**Equus caballus SRP72 – signal recognition particle 72kDa**

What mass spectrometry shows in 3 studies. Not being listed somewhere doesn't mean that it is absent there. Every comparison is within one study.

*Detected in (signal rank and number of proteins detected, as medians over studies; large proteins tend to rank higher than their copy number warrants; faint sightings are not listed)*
• left atrium; rank 1700 of 4500 (1 study)
• right atrium; rank 1700 of 4800 (1 study)
• right ventricle; rank 1800 of 4600 (1 study)
• left ventricle; rank 1700 of 4500 (1 study)
• articular cartilage; rank 1900 of 3000 (1 study)
• superficial digital flexor tendon; rank 3000 of 4600 (1 study)